## Phosphatidylinositol transfer protein, membrane-associated 2 (Pitpnm2), Rattus norvegicus [A0A8I6AUE0]

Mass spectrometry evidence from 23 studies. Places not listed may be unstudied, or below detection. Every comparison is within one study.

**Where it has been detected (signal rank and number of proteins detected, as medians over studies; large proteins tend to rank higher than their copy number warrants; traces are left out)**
- frontal cortex [#880 of 5800 (2 studies, 810 to 960)]
- hippocampus [#1600 of 5600 (5 studies, 800 to 1700)]
- medial prefrontal cortex [#1500 of 4500 (1 study)]
- INS-1E cells [#2600 of 10000 (1 study)]
- nucleus accumbens [#2100 of 5900 (2 studies, 2000 to 2200)]
- medial amygdala [#1900 of 4500 (1 study)]
- neocortex [#1600 of 3300 (1 study)]
- spinal cord [#2500 of 6700 (2 studies, 2000 to 2900)]
- brain [#2200 of 3900 (3 studies, 2100 to 2400)]
- cortical neurons [#3000 of 4700 (1 study)]
- left ventricle [#3300 of 5400 (1 study)]
- cerebellum molecular layer [#3400 of 5100 (1 study)]
- cerebellar white matter [#3400 of 4900 (1 study)]
- heart [#4000 of 6700 (1 study)]
- right ventricle [#3700 of 5300 (1 study)]
- kidney tubules [#4000 of 5900 (1 study)]

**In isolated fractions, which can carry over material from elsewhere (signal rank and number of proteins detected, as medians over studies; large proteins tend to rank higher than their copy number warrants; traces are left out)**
- frontal cortex, synaptosomes [#760 of 6700 (1 study)]
- brain, synaptic vesicles [#890 of 3200 (1 study)]
- INS-1E cells, membranes [#1500 of 9300 (1 study)]

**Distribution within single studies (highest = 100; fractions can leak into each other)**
- fractions of INS-1E cells: membranes 100, whole 52, cytoplasm 50, nucleus 36

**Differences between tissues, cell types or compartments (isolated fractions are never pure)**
- membrane fraction vs total lysate [Rattus norvegicus INS-1E cells]: 1.6× higher (n=3)
- nucleus vs total lysate [Rattus norvegicus INS-1E cells]: 1.5× lower (n=3)
- right atrium vs right ventricle [heart tissue of rats]: 2.9× lower (n=3)

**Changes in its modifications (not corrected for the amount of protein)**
- S621 phosphorylation (A0A0G2JW50): hyperosmotic stress vs untreated [differentiated rat L6 myotubes]: 1.9× higher (n=3)